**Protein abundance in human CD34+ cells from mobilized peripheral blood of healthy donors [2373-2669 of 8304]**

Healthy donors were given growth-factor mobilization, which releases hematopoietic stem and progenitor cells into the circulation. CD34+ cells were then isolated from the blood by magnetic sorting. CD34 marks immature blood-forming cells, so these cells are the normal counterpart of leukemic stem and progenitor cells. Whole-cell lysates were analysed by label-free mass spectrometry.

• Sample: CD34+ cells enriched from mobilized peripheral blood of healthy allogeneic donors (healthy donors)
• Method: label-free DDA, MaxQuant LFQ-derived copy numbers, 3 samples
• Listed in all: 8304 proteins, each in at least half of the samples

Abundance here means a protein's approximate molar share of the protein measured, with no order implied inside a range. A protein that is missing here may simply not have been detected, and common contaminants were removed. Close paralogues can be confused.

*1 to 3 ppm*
ABCB6 (ATP-binding cassette sub-family B member 6) [Q9NP58]; ACAP2 (Arf-GAP with coiled-coil, ANK repeat and PH domain-containing protein 2) [Q15057]; ACTBL2 (Beta-actin-like protein 2) [Q562R1]; ACYP2 (Acylphosphatase-2) [P14621]; ADO (2-aminoethanethiol dioxygenase) [Q96SZ5]; AGA (N(4)-(beta-N-acetylglucosaminyl)-L-asparaginase) [P20933]; AK1 (Adenylate kinase isoenzyme 1) [P00568]; AMPD3 (AMP deaminase 3) [Q01432]; AP2S1 (AP-2 complex subunit sigma) [P53680]; AP3B1 (AP-3 complex subunit beta-1) [O00203]; AP3D1 (AP-3 complex subunit delta-1) [O14617]; AP3M1 (AP-3 complex subunit mu-1) [Q9Y2T2]; APOOL (MICOS complex subunit MIC27) [Q6UXV4]; ARHGAP17 (Rho GTPase-activating protein 17) [Q68EM7]; ARID1A (AT-rich interactive domain-containing protein 1A) [O14497]; ARL1 (ADP-ribosylation factor-like protein 1) [P40616]; ARMC1 (Armadillo repeat-containing protein 1) [Q9NVT9]; ASDURF (ASNSD1 upstream open reading frame protein) [L0R819]; ASL (Argininosuccinate lyase) [P04424]; ATP13A1 (Endoplasmic reticulum transmembrane helix translocase) [Q9HD20]; ATP6V0D1 (V-type proton ATPase subunit d 1) [P61421]; ATPAF2 (ATP synthase mitochondrial F1 complex assembly factor 2) [Q8N5M1]; BAZ1B (Tyrosine-protein kinase BAZ1B) [Q9UIG0]; BCL7A (B-cell CLL/lymphoma 7 protein family member A) [Q4VC05]; BCR (Breakpoint cluster region protein) [P11274].
BCS1L (Mitochondrial chaperone BCS1) [Q9Y276]; BLOC1S3 (Biogenesis of lysosome-related organelles complex 1 subunit 3) [Q6QNY0]; BLOC1S5 (Biogenesis of lysosome-related organelles complex 1 subunit 5) [Q8TDH9]; BOP1 (Ribosome biogenesis protein BOP1) [Q14137]; BRD3 (Bromodomain-containing protein 3) [Q15059]; BRD4 (Bromodomain-containing protein 4) [O60885]; BRI3BP (BRI3-binding protein) [Q8WY22]; BST1 (ADP-ribosyl cyclase/cyclic ADP-ribose hydrolase 2) [Q10588]; C19orf53 (Leydig cell tumor 10 kDa protein homolog) [Q9UNZ5]; C9orf78 (Splicing factor C9orf78) [Q9NZ63]; CCDC43 (Coiled-coil domain-containing protein 43) [Q96MW1]; CHMP5 (Charged multivesicular body protein 5) [Q9NZZ3]; CHMP6 (Charged multivesicular body protein 6) [Q96FZ7]; CIAO2B (Cytosolic iron-sulfur assembly component 2B) [Q9Y3D0]; CLIP2 (CAP-Gly domain-containing linker protein 2) [Q9UDT6]; CLYBL (Citramalyl-CoA lyase, mitochondrial) [Q8N0X4]; CNOT1 (CCR4-NOT transcription complex subunit 1) [A5YKK6]; CNOT7 (CCR4-NOT transcription complex subunit 7) [Q9UIV1]; COASY (Bifunctional coenzyme A synthase) [Q13057]; COLGALT1 (Procollagen galactosyltransferase 1) [Q8NBJ5]; COMMD4 (COMM domain-containing protein 4) [Q9H0A8]; COMMD5 (COMM domain-containing protein 5) [Q9GZQ3]; COMMD8 (COMM domain-containing protein 8) [Q9NX08]; COQ7 (NADPH-dependent 3-demethoxyubiquinone 3-hydroxylase, mitochondrial) [Q99807]; CRAT (Carnitine O-acetyltransferase) [P43155].
CRBN (Protein cereblon) [Q96SW2]; CRK (Adapter molecule crk) [P46108]; CRNKL1 (Crooked neck-like protein 1) [Q9BZJ0]; CSNK2A2 (Casein kinase II subunit alpha') [P19784]; CTCF (Transcriptional repressor CTCF) [P49711]; CTPS2 (CTP synthase 2) [Q9NRF8]; CUL4B (Cullin-4B) [Q13620]; CUL5 (Cullin-5) [Q93034]; CYBA (Cytochrome b-245 light chain) [P13498]; CYBC1 (Cytochrome b-245 chaperone 1) [Q9BQA9]; DBR1 (Lariat debranching enzyme) [Q9UK59]; DCAF7 (DDB1- and CUL4-associated factor 7) [P61962]; DDA1 (DET1- and DDB1-associated protein 1) [Q9BW61]; DDB2 (DNA damage-binding protein 2) [Q92466]; DDX27 (Probable ATP-dependent RNA helicase DDX27) [Q96GQ7]; DDX47 (Probable ATP-dependent RNA helicase DDX47) [Q9H0S4]; DGKA (Diacylglycerol kinase alpha) [P23743]; DHRS1 (Dehydrogenase/reductase SDR family member 1) [Q96LJ7]; DIS3 (Exosome complex exonuclease RRP44) [Q9Y2L1]; DMAP1 (DNA methyltransferase 1-associated protein 1) [Q9NPF5]; DNMT1 (DNA (cytosine-5)-methyltransferase 1) [P26358]; DOCK11 (Dedicator of cytokinesis protein 11) [Q5JSL3]; DPPA4 (Developmental pluripotency-associated protein 4) [Q7L190]; DRG2 (Developmentally-regulated GTP-binding protein 2) [P55039]; DTX3L (E3 ubiquitin-protein ligase DTX3L) [Q8TDB6].
ECPAS (Proteasome adapter and scaffold protein ECM29) [Q5VYK3]; EDC3 (Enhancer of mRNA-decapping protein 3) [Q96F86]; ELAC2 (Zinc phosphodiesterase ELAC protein 2) [Q9BQ52]; EML3 (Echinoderm microtubule-associated protein-like 3) [Q32P44]; EPX (Eosinophil peroxidase) [P11678]; ERAP2 (Endoplasmic reticulum aminopeptidase 2) [Q6P179]; EXOC4 (Exocyst complex component 4) [Q96A65]; FAF1 (FAS-associated factor 1) [Q9UNN5]; FAM114A2 (Protein FAM114A2) [Q9NRY5]; FAM32A (Protein FAM32A) [Q9Y421]; FAM3C (Protein FAM3C) [Q92520]; FGB (Fibrinogen beta chain) [P02675]; FGD3 (FYVE, RhoGEF and PH domain-containing protein 3) [Q5JSP0]; FGG (Fibrinogen gamma chain) [P02679]; FHL3 (Four and a half LIM domains protein 3) [Q13643]; FN3KRP (Ketosamine-3-kinase) [Q9HA64]; FNTA (Protein farnesyltransferase/geranylgeranyltransferase type-1 subunit alpha) [P49354]; GATAD2B (Transcriptional repressor p66-beta) [Q8WXI9]; GCLC (Glutamate--cysteine ligase catalytic subunit) [P48506]; GCLM (Glutamate--cysteine ligase regulatory subunit) [P48507]; GID8 (Glucose-induced degradation protein 8 homolog) [Q9NWU2]; GIMAP7 (GTPase IMAP family member 7) [Q8NHV1]; GIT1 (ARF GTPase-activating protein GIT1) [Q9Y2X7]; GNAI3 (Guanine nucleotide-binding protein G(i) subunit alpha-3) [P08754]; GOLPH3L (Golgi phosphoprotein 3-like) [Q9H4A5].
GPALPP1 (GPALPP motifs-containing protein 1) [Q8IXQ4]; GPSM3 (G-protein-signaling modulator 3) [Q9Y4H4]; GSTM1 (Glutathione S-transferase Mu 1) [P09488]; GTF2F1 (General transcription factor IIF subunit 1) [P35269]; GUCY1A1 (Guanylate cyclase soluble subunit alpha-1) [Q02108]; HAGH (Hydroxyacylglutathione hydrolase, mitochondrial) [Q16775]; HDDC3 (Guanosine-3',5'-bis(diphosphate) 3'-pyrophosphohydrolase MESH1) [Q8N4P3]; HGH1 (Protein HGH1 homolog) [Q9BTY7]; HIKESHI (Protein Hikeshi) [Q53FT3]; HLA-DMB (HLA class II histocompatibility antigen, DM beta chain) [P28068]; HLA-DQB1 (HLA class II histocompatibility antigen, DQ beta 1 chain) [P01920]; HSD17B8 ((3R)-3-hydroxyacyl-CoA dehydrogenase) [Q92506]; HTRA2 (Serine protease HTRA2, mitochondrial) [O43464]; IFI30 (Gamma-interferon-inducible lysosomal thiol reductase) [P13284]; IGBP1 (Immunoglobulin-binding protein 1) [P78318]; IGLC2/IGLC3 (Immunoglobulin lambda constant 2) [P0DOY2]; IMP4 (U3 small nucleolar ribonucleoprotein protein IMP4) [Q96G21]; INPP4B (Inositol polyphosphate 4-phosphatase type II) [O15327]; IPO9 (Importin-9) [Q96P70]; IRAG2 (Inositol 1,4,5-triphosphate receptor associated 2) [Q12912]; ISY1 (Pre-mRNA-splicing factor ISY1 homolog) [Q9ULR0]; ITPR2 (Inositol 1,4,5-trisphosphate-gated calcium channel ITPR2) [Q14571]; JAGN1 (Protein jagunal homolog 1) [Q8N5M9]; LANCL2 (LanC-like protein 2) [Q9NS86]; LAS1L (Ribosomal biogenesis protein LAS1L) [Q9Y4W2].
LGALS3 (Galectin-3) [P17931]; LPCAT1 (Lysophosphatidylcholine acyltransferase 1) [Q8NF37]; LPCAT3 (Lysophospholipid acyltransferase 5) [Q6P1A2]; LYPLAL1 (Lysophospholipase-like protein 1) [Q5VWZ2]; MAIP1 (m-AAA protease-interacting protein 1, mitochondrial) [Q8WWC4]; MANBA (Beta-mannosidase) [O00462]; MAP7 (Ensconsin) [Q14244]; MAVS (Mitochondrial antiviral-signaling protein) [Q7Z434]; MCFD2 (Multiple coagulation factor deficiency protein 2) [Q8NI22]; MCMBP (Mini-chromosome maintenance complex-binding protein) [Q9BTE3]; ME3 (NADP-dependent malic enzyme, mitochondrial) [Q16798]; MECR (Enoyl-[acyl-carrier-protein] reductase, mitochondrial) [Q9BV79]; MFAP1 (Microfibrillar-associated protein 1) [P55081]; MICAL1 ([F-actin]-monooxygenase MICAL1) [Q8TDZ2]; MIS12 (Protein MIS12 homolog) [Q9H081]; MMTAG2 (Multiple myeloma tumor-associated protein 2) [Q9BU76]; MPDU1 (Mannose-P-dolichol utilization defect 1 protein) [O75352]; MRPL16 (Large ribosomal subunit protein uL16m) [Q9NX20]; MRPL28 (Large ribosomal subunit protein bL28m) [Q13084]; MRPL40 (Large ribosomal subunit protein mL40) [Q9NQ50]; MRPS14 (Small ribosomal subunit protein uS14m) [O60783]; MRPS28 (Small ribosomal subunit protein bS1m) [Q9Y2Q9]; MRPS34 (Small ribosomal subunit protein mS34) [P82930]; MRPS5 (Small ribosomal subunit protein uS5m) [P82675]; MRRF (Ribosome-recycling factor, mitochondrial) [Q96E11].
MSRB2 (Methionine-R-sulfoxide reductase B2, mitochondrial) [Q9Y3D2]; MT-ATP6 (ATP synthase F(0) complex subunit a) [P00846]; MTCH1 (Mitochondrial carrier homolog 1) [Q9NZJ7]; MTHFS (5-formyltetrahydrofolate cyclo-ligase) [P49914]; MTX2 (Metaxin-2) [O75431]; MZT1 (Mitotic-spindle organizing protein 1) [Q08AG7]; NCF2 (Neutrophil cytosol factor 2) [P19878]; NCLN (BOS complex subunit NCLN) [Q969V3]; NFS1 (Cysteine desulfurase) [Q9Y697]; NLN (Neurolysin, mitochondrial) [Q9BYT8]; NMI (N-myc-interactor) [Q13287]; NOC2L (Nucleolar complex protein 2 homolog) [Q9Y3T9]; NOMO1 (BOS complex subunit NOMO1) [Q15155]; NOP16 (Nucleolar protein 16) [Q9Y3C1]; NT5C3A (Cytosolic 5'-nucleotidase 3A) [Q9H0P0]; NT5DC1 (5'-nucleotidase domain-containing protein 1) [Q5TFE4]; NUP43 (Nucleoporin Nup43) [Q8NFH3]; NXT2 (NTF2-related export protein 2) [Q9NPJ8]; OAS2 (2'-5'-oligoadenylate synthase 2) [P29728]; OGA (Protein O-GlcNAcase) [O60502]; OTULIN (Ubiquitin thioesterase otulin) [Q96BN8]; P0DOX8 (Immunoglobulin lambda-1 light chain); PABPC4 (Polyadenylate-binding protein 4) [Q13310]; PAF1 (RNA polymerase II-associated factor 1 homolog) [Q8N7H5]; PAIP1 (Polyadenylate-binding protein-interacting protein 1) [Q9H074].
PAIP2 (Polyadenylate-binding protein-interacting protein 2) [Q9BPZ3]; PAPOLA (Poly(A) polymerase alpha) [P51003]; PCBD2 (Pterin-4-alpha-carbinolamine dehydratase 2) [Q9H0N5]; PCYT2 (Ethanolamine-phosphate cytidylyltransferase) [Q99447]; PDXK (Pyridoxal kinase) [O00764]; PDXP (Chronophin) [Q96GD0]; PELP1 (Proline-, glutamic acid- and leucine-rich protein 1) [Q8IZL8]; PGP (Glycerol-3-phosphate phosphatase) [A6NDG6]; PHPT1 (14 kDa phosphohistidine phosphatase) [Q9NRX4]; PIH1D1 (PIH1 domain-containing protein 1) [Q9NWS0]; PITPNA (Phosphatidylinositol transfer protein alpha isoform) [Q00169]; PLCB2 (1-phosphatidylinositol 4,5-bisphosphate phosphodiesterase beta-2) [Q00722]; PLEKHO2 (Pleckstrin homology domain-containing family O member 2) [Q8TD55]; PNO1 (RNA-binding protein PNO1) [Q9NRX1]; POGLUT1 (Protein O-glucosyltransferase 1) [Q8NBL1]; POLB (DNA polymerase beta) [P06746]; POLE3 (DNA polymerase epsilon subunit 3) [Q9NRF9]; POLR2A (DNA-directed RNA polymerase II subunit RPB1) [P24928]; POLR2I (DNA-directed RNA polymerase II subunit RPB9) [P36954]; PPCDC (Phosphopantothenoylcysteine decarboxylase) [Q96CD2]; PPM1A (Protein phosphatase 1A) [P35813]; PPP1CC (Serine/threonine-protein phosphatase PP1-gamma catalytic subunit) [P36873]; PPP1R12A (Protein phosphatase 1 regulatory subunit 12A) [O14974]; PPP1R18 (Phostensin) [Q6NYC8]; PPP1R2 (Protein phosphatase inhibitor 2) [P41236].
PPP3CA (Protein phosphatase 3 catalytic subunit alpha) [Q08209]; PPP3CB (Serine/threonine-protein phosphatase 2B catalytic subunit beta isoform) [P16298]; PPP6R3 (Serine/threonine-protein phosphatase 6 regulatory subunit 3) [Q5H9R7]; PPWD1 (Peptidylprolyl isomerase domain and WD repeat-containing protein 1) [Q96BP3]; PRAM1 (PML-RARA-regulated adapter molecule 1) [Q96QH2]; PRKACB (cAMP-dependent protein kinase catalytic subunit beta) [P22694]; PRKCB (Protein kinase C beta type) [P05771]; PRP4K (Serine/threonine-protein kinase PRP4 homolog) [Q13523]; PRPSAP1 (Phosphoribosyl pyrophosphate synthase-associated protein 1) [Q14558]; PTRH2 (Peptidyl-tRNA hydrolase 2, mitochondrial) [Q9Y3E5]; PYCR2 (Pyrroline-5-carboxylate reductase 2) [Q96C36]; PYGM (Glycogen phosphorylase, muscle form) [P11217]; RAB35 (Ras-related protein Rab-35) [Q15286]; RAP2A (Ras-related protein Rap-2a) [P10114]; RBM15 (RNA-binding protein 15) [Q96T37]; RBM4 (RNA-binding protein 4) [Q9BWF3]; REEP5 (Receptor expression-enhancing protein 5) [Q00765]; RER1 (Protein RER1) [O15258]; RHEB (GTP-binding protein Rheb) [Q15382]; RNF126 (E3 ubiquitin-protein ligase RNF126) [Q9BV68]; RNF2 (E3 ubiquitin-protein ligase RING2) [Q99496]; RNF40 (E3 ubiquitin-protein ligase BRE1B) [O75150]; RPAP3 (RNA polymerase II-associated protein 3) [Q9H6T3]; RPF2 (Ribosome production factor 2 homolog) [Q9H7B2]; RPP30 (Ribonuclease P protein subunit p30) [P78346].
RPS19BP1 (Active regulator of SIRT1) [Q86WX3]; RRM1 (Ribonucleoside-diphosphate reductase large subunit) [P23921]; RRP12 (RRP12-like protein) [Q5JTH9]; SCAMP1 (Secretory carrier-associated membrane protein 1) [O15126]; SEC23B (Protein transport protein Sec23B) [Q15437]; SEC23IP (SEC23-interacting protein) [Q9Y6Y8]; SEC62 (Translocation protein SEC62) [Q99442]; SFXN2 (Sideroflexin-2) [Q96NB2]; SHFL (Shiftless antiviral inhibitor of ribosomal frameshifting protein) [Q9NUL5]; SIPA1 (Signal-induced proliferation-associated protein 1) [Q96FS4]; SKAP2 (Src kinase-associated phosphoprotein 2) [O75563]; SKIC2 (Superkiller complex protein 2) [Q15477]; SLC25A10 (Mitochondrial dicarboxylate carrier) [Q9UBX3]; SLC25A18 (Mitochondrial glutamate carrier 2) [Q9H1K4]; SMARCD3 (SWI/SNF-related matrix-associated actin-dependent regulator of chromatin subfamily D member 3) [Q6STE5]; SMC4 (Structural maintenance of chromosomes protein 4) [Q9NTJ3]; SMIM20 (Small integral membrane protein 20) [Q8N5G0]; SNAP29 (Synaptosomal-associated protein 29) [O95721]; SON (Protein SON) [P18583]; SPG21 (Maspardin) [Q9NZD8]; SPIN1 (Spindlin-1) [Q9Y657]; SRRM1 (Serine/arginine repetitive matrix protein 1) [Q8IYB3]; SRRM2 (Serine/arginine repetitive matrix protein 2) [Q9UQ35]; STAMBP (STAM-binding protein) [O95630]; STAU1 (Double-stranded RNA-binding protein Staufen homolog 1) [O95793].
SUPV3L1 (ATP-dependent RNA helicase SUPV3L1, mitochondrial) [Q8IYB8]; SYNE3 (Nesprin-3) [Q6ZMZ3]; SYTL1 (Synaptotagmin-like protein 1) [Q8IYJ3]; TAP2 (Antigen peptide transporter 2) [Q03519]; TBC1D15 (TBC1 domain family member 15) [Q8TC07]; TBCE (Tubulin-specific chaperone E) [Q15813]; TBL2 (Transducin beta-like protein 2) [Q9Y4P3]; THOC2 (THO complex subunit 2) [Q8NI27]; TIAL1 (Nucleolysin TIAR) [Q01085]; TLE3 (Transducin-like enhancer protein 3) [Q04726]; TM9SF2 (Transmembrane 9 superfamily member 2) [Q99805]; TMCO1 (Calcium load-activated calcium channel) [Q9UM00]; TMEM33 (Transmembrane protein 33) [P57088]; TMEM65 (Transmembrane protein 65) [Q6PI78]; TNFAIP8 (Tumor necrosis factor alpha-induced protein 8) [O95379]; TNPO2 (Transportin-2) [O14787]; TOR1A (Torsin-1A) [O14656]; TRAPPC2L (Trafficking protein particle complex subunit 2-like protein) [Q9UL33]; TSG101 (Tumor susceptibility gene 101 protein) [Q99816]; TTC19 (Tetratricopeptide repeat protein 19, mitochondrial) [Q6DKK2]; TXNL4A (Thioredoxin-like protein 4A) [P83876]; UAP1L1 (UDP-N-acetylhexosamine pyrophosphorylase-like protein 1) [Q3KQV9]; UBAP2L (Ubiquitin-associated protein 2-like) [Q14157]; UBE2F (NEDD8-conjugating enzyme UBE2F) [Q969M7]; UBE2R2 (Ubiquitin-conjugating enzyme E2 R2) [Q712K3].
UBE2Z (Ubiquitin-conjugating enzyme E2 Z) [Q9H832]; UBE3A (Ubiquitin-protein ligase E3A) [Q05086]; UBXN4 (UBX domain-containing protein 4) [Q92575]; UGDH (UDP-glucose 6-dehydrogenase) [O60701]; UNC119B (Protein unc-119 homolog B) [A6NIH7]; UTP15 (U3 small nucleolar RNA-associated protein 15 homolog) [Q8TED0]; VAMP7 (Vesicle-associated membrane protein 7) [P51809]; VEZF1 (Vascular endothelial zinc finger 1) [Q14119]; VKORC1L1 (Vitamin K epoxide reductase complex subunit 1-like protein 1) [Q8N0U8]; VPS11 (Vacuolar protein sorting-associated protein 11 homolog) [Q9H270]; VPS36 (Vacuolar protein-sorting-associated protein 36) [Q86VN1]; VPS4A (Vacuolar protein sorting-associated protein 4A) [Q9UN37]; WASH3P (Putative WAS protein family homolog 3) [C4AMC7]; WASHC5 (WASH complex subunit 5) [Q12768]; WDR43 (WD repeat-containing protein 43) [Q15061]; WDR70 (WD repeat-containing protein 70) [Q9NW82]; XAB2 (Pre-mRNA-splicing factor SYF1) [Q9HCS7]; YY1 (Transcriptional repressor protein YY1) [P25490]; ZC3HC1 (Zinc finger C3HC-type protein 1) [Q86WB0]; ZFR (Zinc finger RNA-binding protein) [Q96KR1]; ZMPSTE24 (CAAX prenyl protease 1 homolog) [O75844]; ZNF787 (Zinc finger protein 787) [Q6DD87].